# Felis catus ANXA5, Annexin

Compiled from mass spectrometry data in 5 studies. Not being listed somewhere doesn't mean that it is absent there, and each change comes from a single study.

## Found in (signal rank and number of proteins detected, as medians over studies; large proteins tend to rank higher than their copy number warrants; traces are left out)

* oocytes	rank 180 of 3200 (1 study)
* adipose tissue	rank 63 of 350 (1 study)
* renal cortex	rank 270 of 2600 (1 study)
* connective tissue	rank 240 of 1800 (1 study)
* renal medulla	rank 430 of 2400 (1 study)
* heart	rank 240 of 530 (1 study)
* brain	rank 930 of 1300 (1 study)
* skeletal muscle	rank 1400 of 2100 (1 study)